# DG 20:5_20:5

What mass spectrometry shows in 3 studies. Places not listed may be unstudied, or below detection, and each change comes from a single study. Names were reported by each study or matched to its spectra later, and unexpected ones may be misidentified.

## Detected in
feces (Mus musculus): 1 study
blood plasma (Mus musculus): 1 study

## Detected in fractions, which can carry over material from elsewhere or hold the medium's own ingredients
SH-SY5Y cells, endolysosomes (Homo sapiens): 1 study

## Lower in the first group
blood plasma of male C57BL/6 mice | high-fat diet for 10 weeks vs chow diet, both in adult mice | 22-fold (n=10)